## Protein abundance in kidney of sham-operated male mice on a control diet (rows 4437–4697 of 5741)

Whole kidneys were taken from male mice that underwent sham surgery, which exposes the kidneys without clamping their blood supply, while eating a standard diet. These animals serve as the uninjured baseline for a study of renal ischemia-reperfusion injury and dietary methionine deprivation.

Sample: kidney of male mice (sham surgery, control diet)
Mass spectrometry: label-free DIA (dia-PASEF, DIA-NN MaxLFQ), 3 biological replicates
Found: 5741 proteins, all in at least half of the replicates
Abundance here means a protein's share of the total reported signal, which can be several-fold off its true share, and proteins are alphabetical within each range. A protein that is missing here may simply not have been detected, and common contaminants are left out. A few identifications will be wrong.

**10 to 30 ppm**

| gene | description |
| --- | --- |
| Abcc6 | ATP-binding cassette sub-family C member 6 |
| Acaa1b | 3-ketoacyl-CoA thiolase B, peroxisomal |
| Akap13 | A-kinase anchor protein 13 |
| Akt1s1 | Proline-rich AKT1 substrate 1 |
| Ankmy2 | Ankyrin repeat and MYND domain-containing protein 2 |
| Ankrd46 | Ankyrin repeat domain-containing protein 46 |
| Ankrd49 | Ankyrin repeat domain-containing protein 49 |
| Ano10 | Anoctamin-10 |
| Arb2a | Cotranscriptional regulator ARB2A |
| Arhgef5 | Rho guanine nucleotide exchange factor 5 |
| Arih1 | E3 ubiquitin-protein ligase ARIH1 |
| Armh3 | Armadillo-like helical domain-containing protein 3 |
| Asap2 | Arf-GAP with SH3 domain, ANK repeat and PH domain-containing protein 2 |
| Ascc1 | Activating signal cointegrator 1 complex subunit 1 |
| Asf1a | Histone chaperone ASF1A |
| Asns | Asparagine synthetase [glutamine-hydrolyzing] |
| Atp6v0a2 | V-type proton ATPase 116 kDa subunit a 2 |
| Atrx | Transcriptional regulator ATRX |
| Avl9 | Late secretory pathway protein AVL9 homolog |
| Bag5 | BAG family molecular chaperone regulator 5 |
| Baiap2l2 | BAR/IMD domain-containing adapter protein 2-like 2 |
| Bcar3 | Breast cancer anti-estrogen resistance protein 3 homolog |
| Bloc1s4 | Biogenesis of lysosome-related organelles complex 1 subunit 4 |
| Bop1 | Ribosome biogenesis protein BOP1 |
| Brap | BRCA1-associated protein |
| Btnl9 | Butyrophilin-like protein 9 |
| C1qtnf3 | Complement C1q tumor necrosis factor-related protein 3 |
| C2cd2 | C2 domain-containing protein 2 |
| Ca5a | Carbonic anhydrase 5A, mitochondrial |
| Calcrl | Calcitonin gene-related peptide type 1 receptor |
| Cc2d1b | Coiled-coil and C2 domain-containing protein 1B |
| Ccdc12 | Coiled-coil domain-containing protein 12 |
| Ccpg1 | Cell cycle progression protein 1 |
| Cd34 | Hematopoietic progenitor cell antigen CD34 |
| Cdcp1 | CUB domain-containing protein 1 |
| Cdk7 | Cyclin-dependent kinase 7 |
| Cdkal1 | Threonylcarbamoyladenosine tRNA methylthiotransferase |
| Ces1 | Liver carboxylesterase 1 |
| Cfp | Properdin |
| Chchd5 | Coiled-coil-helix-coiled-coil-helix domain-containing protein 5 |
| Chtop | Chromatin target of PRMT1 protein |
| Clptm1l | Lipid scramblase CLPTM1L |
| Cpeb4 | Cytoplasmic polyadenylation element-binding protein 4 |
| Cwc22 | Pre-mRNA-splicing factor CWC22 homolog |
| Dab2ip | Disabled homolog 2-interacting protein |
| Ddhd2 | Triacylglycerol hydrolase DDHD2 |
| Ddr1 | Epithelial discoidin domain-containing receptor 1 |
| Ddx27 | Probable ATP-dependent RNA helicase DDX27 |
| Ddx50 | ATP-dependent RNA helicase DDX50 |
| Dennd3 | DENN domain-containing protein 3 |
| Dguok | Deoxyguanosine kinase, mitochondrial |
| Dhrsx | Polyprenol dehydrogenase |
| Dlg3 | Disks large homolog 3 |
| Dmac2 | Distal membrane-arm assembly complex protein 2 |
| Dnaaf5 | Dynein axonemal assembly factor 5 |
| Dnajb2 | DnaJ homolog subfamily B member 2 |
| Dnajc1 | DnaJ homolog subfamily C member 1 |
| Dnajc9 | DnaJ homolog subfamily C member 9 |
| Dnmt1 | DNA (cytosine-5)-methyltransferase 1 |
| Dock4 | Dedicator of cytokinesis protein 4 |
| Dpf2 | Zinc finger protein ubi-d4 |
| Ebna1bp2 | Probable rRNA-processing protein EBP2 |
| Edc3 | Enhancer of mRNA-decapping protein 3 |
| Eef1akmt1 | EEF1A lysine methyltransferase 1 |
| Eif2s3y | Eukaryotic translation initiation factor 2 subunit 3, Y-linked |
| Eipr1 | EARP and GARP complex-interacting protein 1 |
| Elp4 | Elongator complex protein 4 |
| Enpp6 | Glycerophosphocholine cholinephosphodiesterase ENPP6 |
| Eppk1 | Epiplakin |
| Evc | EvC complex member EVC |
| Exoc6b | Exocyst complex component 6B |
| Exosc8 | Exosome complex component RRP43 |
| Fadd | FAS-associated death domain protein |
| Fam83h | Protein FAM83H |
| Ftsj3 | pre-rRNA 2'-O-ribose RNA methyltransferase FTSJ3 |
| Gca | Grancalcin |
| Ggps1 | Geranylgeranyl pyrophosphate synthase |
| Glipr2 | Golgi-associated plant pathogenesis-related protein 1 |
| Gramd4 | GRAM domain-containing protein 4 |
| Grb7 | Growth factor receptor-bound protein 7 |
| Gtpbp10 | GTP-binding protein 10 |
| Gvin1 | Interferon-induced very large GTPase 1 |
| H2-K1 | H-2 class I histocompatibility antigen, K-B alpha chain |
| Homer1 | Homer protein homolog 1 |
| Hpf1 | Histone PARylation factor 1 |
| Hps5 | BLOC-2 complex member HPS5 |
| Htra1 | Serine protease HTRA1 |
| Ido2 | Indoleamine 2,3-dioxygenase 2 |
| Ifit2 | Interferon-induced protein with tetratricopeptide repeats 2 |
| Ift46 | Intraflagellar transport protein 46 homolog |
| Igf2bp2 | Insulin-like growth factor 2 mRNA-binding protein 2 |
| Ikbkg | NF-kappa-B essential modulator |
| IntS13 | Integrator complex subunit 13 |
| Irgq | Immunity-related GTPase family Q protein |
| Itgam | Integrin alpha-M |
| Itgb8 | Integrin beta-8 |
| Keap1 | Kelch-like ECH-associated protein 1 |
| Kiaa2013 | Uncharacterized protein KIAA2013 |
| Kif1b | Kinesin-like protein KIF1B |
| Kif2a | Kinesin-like protein KIF2A |
| Kmt2d | Histone-lysine N-methyltransferase 2D |
| Kynu | Kynureninase |
| Leo1 | RNA polymerase-associated protein LEO1 |
| Lias | Lipoyl synthase, mitochondrial |
| Lims2 | LIM and senescent cell antigen-like-containing domain protein 2 |
| Lrch1 | Leucine-rich repeat and calponin homology domain-containing protein 1 |
| Lrrc8a | Volume-regulated anion channel subunit LRRC8A |
| Lsg1 | Large subunit GTPase 1 homolog |
| Lsm2 | U6 snRNA-associated Sm-like protein LSm2 |
| Malt1 | Mucosa-associated lymphoid tissue lymphoma translocation protein 1 homolog |
| Map3k5 | Mitogen-activated protein kinase kinase kinase 5 |
| Mapk12 | Mitogen-activated protein kinase 12 |
| Mcm7 | DNA replication licensing factor MCM7 |
| Me2 | NAD-dependent malic enzyme, mitochondrial |
| Mettl13 | eEF1A lysine and N-terminal methyltransferase |
| Mfsd10 | Major facilitator superfamily domain-containing protein 10 |
| Mib2 | E3 ubiquitin-protein ligase MIB2 |
| Mnat1 | CDK-activating kinase assembly factor MAT1 |
| Mndal | Myeloid cell nuclear differentiation antigen-like protein |
| Mocos | Molybdenum cofactor sulfurase |
| Mogat2 | 2-acylglycerol O-acyltransferase 2 |
| Msto1 | Protein misato homolog 1 |
| Mxra8 | Matrix remodeling-associated protein 8 |
| Nadk | NAD kinase |
| Nap1l1 | Nucleosome assembly protein 1-like 1 |
| Ncs1 | Neuronal calcium sensor 1 |
| Nfkb2 | Nuclear factor NF-kappa-B p100 subunit |
| Nhlrc3 | NHL repeat-containing protein 3 |
| Nme4 | Nucleoside diphosphate kinase, mitochondrial |
| Noc2l | Nucleolar complex protein 2 homolog |
| Nphs1 | Nephrin |
| Npnt | Nephronectin |
| Npr3 | Atrial natriuretic peptide receptor 3 |
| Nrm | Nurim |
| Nudt7 | Peroxisomal coenzyme A diphosphatase NUDT7 |
| Numbl | Numb-like protein |
| Nup62 | Nuclear pore glycoprotein p62 |
| Osbpl1a | Oxysterol-binding protein-related protein 1 |
| Pacc1 | Proton-activated chloride channel |
| Pacs2 | Phosphofurin acidic cluster sorting protein 2 |
| Paf1 | RNA polymerase II-associated factor 1 homolog |
| Pard3b | Partitioning defective 3 homolog B |
| Parp12 | Protein mono-ADP-ribosyltransferase PARP12 |
| Paxbp1 | PAX3- and PAX7-binding protein 1 |
| Pcolce | Procollagen C-endopeptidase enhancer 1 |
| Pdcl3 | Phosducin-like protein 3 |
| Pde1a | Dual specificity calcium/calmodulin-dependent 3',5'-cyclic nucleotide phosphodiesterase 1A |
| Pex12 | Peroxisome assembly protein 12 |
| Pex2 | Peroxisome biogenesis factor 2 |
| Phyhd1 | Phytanoyl-CoA dioxygenase domain-containing protein 1 |
| Pik3r1 | Phosphatidylinositol 3-kinase regulatory subunit alpha |
| Pip4k2b | Phosphatidylinositol 5-phosphate 4-kinase type-2 beta |
| Pla2g4a | Cytosolic phospholipase A2 |
| Plbd1 | Phospholipase B-like 1 |
| Plekho2 | Pleckstrin homology domain-containing family O member 2 |
| Polr2j | DNA-directed RNA polymerase II subunit RPB11 |
| Postn | Periostin |
| Ppfia2 | Liprin-alpha-2 |
| Ppie | Peptidyl-prolyl cis-trans isomerase E |
| Ppil4 | Peptidyl-prolyl cis-trans isomerase-like 4 |
| Ppip5k2 | Inositol hexakisphosphate and diphosphoinositol-pentakisphosphate kinase 2 |
| Ppp1r12b | Protein phosphatase 1 regulatory subunit 12B |
| Ppp4r1 | Serine/threonine-protein phosphatase 4 regulatory subunit 1 |
| Pptc7 | Protein phosphatase PTC7 homolog |
| Prkd2 | Serine/threonine-protein kinase D2 |
| Psmb7 | Proteasome subunit beta type-7 |
| Pten | Phosphatidylinositol 3,4,5-trisphosphate 3-phosphatase and dual-specificity protein phosphatase PTEN |
| Ptk2b | Protein-tyrosine kinase 2-beta |
| Ptpn12 | Tyrosine-protein phosphatase non-receptor type 12 |
| Ptpn21 | Tyrosine-protein phosphatase non-receptor type 21 |
| Ptprc | Receptor-type tyrosine-protein phosphatase C |
| Ptprd | Receptor-type tyrosine-protein phosphatase delta |
| Pwp2 | Periodic tryptophan protein 2 homolog |
| Qtrt2 | Queuine tRNA-ribosyltransferase accessory subunit 2 |
| Rab32 | Ras-related protein Rab-32 |
| Rabgef1 | Rab5 GDP/GTP exchange factor |
| Rapgef3 | Rap guanine nucleotide exchange factor 3 |
| Rbbp6 | E3 ubiquitin-protein ligase RBBP6 |
| Rbfox2/Rbfox1 | RNA binding protein fox-1 homolog 2 |
| Rbm27 | RNA-binding protein 27 |
| Rbm5 | RNA-binding protein 5 |
| Rem1 | GTP-binding protein REM 1 |
| Reps1 | RalBP1-associated Eps domain-containing protein 1 |
| Rftn1 | Raftlin |
| Rhod | Rho-related GTP-binding protein RhoD |
| Ric8a | Chaperone Ric-8A |
| Riok3 | Serine/threonine-protein kinase RIO3 |
| Rprd2 | Regulation of nuclear pre-mRNA domain-containing protein 2 |
| Rps6ka1 | Ribosomal protein S6 kinase alpha-1 |
| Rwdd4 | RWD domain-containing protein 4 |
| Scrn1 | Secernin-1 |
| Sdf4 | 45 kDa calcium-binding protein |
| Serpina10 | Protein Z-dependent protease inhibitor |
| Sh2b1 | SH2B adapter protein 1 |
| Shroom4 | Protein Shroom4 |
| Slc25a32 | Solute carrier family 25 member 32 |
| Slc2a9 | Solute carrier family 2, facilitated glucose transporter member 9 |
| Slc30a1 | Proton-coupled zinc antiporter SLC30A1 |
| Slc30a9 | Proton-coupled zinc antiporter SLC30A9, mitochondrial |
| Slc35c1 | GDP-fucose transporter 1 |
| Slc4a7 | Sodium bicarbonate cotransporter 3 |
| Slfn5 | Schlafen family member 5 |
| Smarcd1 | SWI/SNF-related matrix-associated actin-dependent regulator of chromatin subfamily D member 1 |
| Snx29 | Sorting nexin-29 |
| Spats2 | Spermatogenesis-associated serine-rich protein 2 |
| Spg11 | Spatacsin |
| Spon1 | Spondin-1 |
| Sqstm1 | Sequestosome-1 |
| Srcin1 | SRC kinase signaling inhibitor 1 |
| Srgap2 | SLIT-ROBO Rho GTPase-activating protein 2 |
| Stim2 | Stromal interaction molecule 2 |
| Ston1 | Stonin-1 |
| Stxbp4 | Syntaxin-binding protein 4 |
| Stxbp5 | Syntaxin-binding protein 5 |
| Sumf1 | Formylglycine-generating enzyme |
| Sumf2 | Inactive C-alpha-formylglycine-generating enzyme 2 |
| Swi5 | DNA repair protein SWI5 homolog |
| Taf6 | Transcription initiation factor TFIID subunit 6 |
| Tanc2 | Protein TANC2 |
| Tap1 | Antigen peptide transporter 1 |
| Tbc1d24 | TBC1 domain family member 24 |
| Tbc1d4 | TBC1 domain family member 4 |
| Tbc1d8b | TBC1 domain family member 8B |
| Tbk1 | Serine/threonine-protein kinase TBK1 |
| Tdrd3 | Tudor domain-containing protein 3 |
| Tesc | Calcineurin B homologous protein 3 |
| Tfb2m | Dimethyladenosine transferase 2, mitochondrial |
| Tgtp2/Tgtp1 | T-cell-specific guanine nucleotide triphosphate-binding protein 2 |
| Tmem38b | Trimeric intracellular cation channel type B |
| Tp53bp1 | TP53-binding protein 1 |
| Tpp1 | Tripeptidyl-peptidase 1 |
| Traf6 | TNF receptor-associated factor 6 |
| Trmt5 | tRNA (guanine(37)-N(1))-methyltransferase |
| Trmt61a | tRNA (adenine(58)-N(1))-methyltransferase catalytic subunit TRMT61A |
| Tsc2 | Tuberin |
| Tspan14 | Tetraspanin-14 |
| Tsr1 | Pre-rRNA-processing protein TSR1 homolog |
| Tstd3 | Thiosulfate sulfurtransferase/rhodanese-like domain-containing protein 3 |
| Tubb6 | Tubulin beta-6 chain |
| Tut7 | Terminal uridylyltransferase 7 |
| Tyw1 | S-adenosyl-L-methionine-dependent tRNA 4-demethylwyosine synthase TYW1 |
| Ubp1 | Upstream-binding protein 1 |
| Ubr5 | E3 ubiquitin-protein ligase UBR5 |
| Usp16 | Ubiquitin carboxyl-terminal hydrolase 16 |
| Utp4 | U3 small nucleolar RNA-associated protein 4 homolog |
| Uvrag | UV radiation resistance-associated protein |
| Vps37a | Vacuolar protein sorting-associated protein 37A |
| Vps41 | Vacuolar protein sorting-associated protein 41 homolog |
| Vps50 | Syndetin |
| Vwf | von Willebrand factor |
| Wasl | Actin nucleation-promoting factor WASL |
| Wnk4 | Serine/threonine-protein kinase WNK4 |
| Wwc2 | Protein WWC2 |
| Xrn1 | 5'-3' exoribonuclease 1 |
| Zc3h11a | Zinc finger CCCH domain-containing protein 11A |
| Zc3hc1 | Zinc finger C3HC-type protein 1 |
| Zfand1 | AN1-type zinc finger protein 1 |
| Zfand6 | AN1-type zinc finger protein 6 |
| Zfp36l2 | mRNA decay activator protein ZFP36L2 |
| Zswim8 | Zinc finger SWIM domain-containing protein 8 |
| Zw10 | Centromere/kinetochore protein zw10 homolog |